Oxysterol-binding protein-related protein 3B (ORP3B) in Arabidopsis thaliana [Q9SR33]

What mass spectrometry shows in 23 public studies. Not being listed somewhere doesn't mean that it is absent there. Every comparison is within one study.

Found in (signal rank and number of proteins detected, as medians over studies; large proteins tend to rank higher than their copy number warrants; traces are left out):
- seedling: no. 1400 of 5400 (8 studies, middle half 630 to 2100)
- cell suspension culture: no. 1700 of 4800 (1 study)
- seed: no. 2600 of 7800 (1 study)
- leaf: no. 2100 of 3800 (2 studies, 2000 to 2300)
- leaf epidermis (Arabidopsis thaliana with Fusarium graminearum): no. 2200 of 3600 (1 study)
- whole plant: no. 2600 of 4900 (3 studies, 2000 to 6400)
- root: no. 2900 of 6200 (4 studies, 980 to 5300)
- shoot: no. 2400 of 4100 (2 studies, 2000 to 2900)

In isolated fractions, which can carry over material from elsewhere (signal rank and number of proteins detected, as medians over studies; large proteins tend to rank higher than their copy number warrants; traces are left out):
- hypocotyl, cytosol: no. 660 of 2900 (1 study)
- cell suspension culture, soluble fraction: no. 1000 of 6000 (1 study)

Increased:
- nitrogen starvation vs control with nitrogen, in atg7 knockout, in Arabidopsis thaliana plants: 1.5-fold (n=4)
- nitrogen starvation vs control with nitrogen, in atg8 nine-gene mutant, in Arabidopsis thaliana plants: 1.7-fold (n=4)

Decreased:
- 24 h white light vs 0 h (etiolated), in whole seedlings of Arabidopsis thaliana Col-0 grown 3 days in the dark: 1.6-fold (n=3)
- 48 h white light vs 0 h (etiolated), in whole seedlings of Arabidopsis thaliana Col-0 grown 3 days in the dark: 1.7-fold (n=3)
- 72 h white light vs 0 h (etiolated), in whole seedlings of Arabidopsis thaliana Col-0 grown 3 days in the dark: 1.8-fold (n=3)
- 96 h white light vs 0 h (etiolated), in whole seedlings of Arabidopsis thaliana Col-0 grown 3 days in the dark: 1.8-fold (n=3)
- light-grown vs dark-grown, in Arabidopsis thaliana cell suspension cultures: 1.5-fold (n=4)
- carbon starvation vs control with carbon, in Arabidopsis thaliana Col-0 plants: 1.9-fold (n=4)
- carbon starvation vs control with carbon, in atg5 knockout, in Arabidopsis thaliana plants: 1.6-fold (n=4)
- carbon starvation vs control with carbon, in atg7 knockout, in Arabidopsis thaliana plants: 1.7-fold (n=4)

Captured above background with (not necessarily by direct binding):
- PNET1-TurboID pull-down vs wild type, in streptavidin pull-downs of biotinylated proteins from 4-day-old Arabidopsis thaliana seedlings: quantified only in PNET1-TurboID (n=2)